Title: Di/tripeptide transport ATP-binding protein DppF (dppF) in Pseudomonas aeruginosa

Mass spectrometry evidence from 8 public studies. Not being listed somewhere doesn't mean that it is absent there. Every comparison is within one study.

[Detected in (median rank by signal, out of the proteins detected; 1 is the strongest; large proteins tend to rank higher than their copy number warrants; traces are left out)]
cultured cells | no. 990 of 2600 (7 studies, 480 to 1700)
pellicle biofilm | no. 1100 of 1800 (1 study)

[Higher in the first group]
3 h vs 1 h of growth, in Pseudomonas aeruginosa PA14 liquid cultures: 1.7-fold (n=4)
6 h vs 1 h of growth, in Pseudomonas aeruginosa PA14 liquid cultures: 2.7-fold (n=4)
10 h vs 1 h of growth, in Pseudomonas aeruginosa PA14 liquid cultures: 2.8-fold (n=4)

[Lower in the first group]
10 µM calprotectin vs untreated, in Pseudomonas aeruginosa PA14 cells grown in metal-replete chemically defined medium: 1.7-fold (n=5)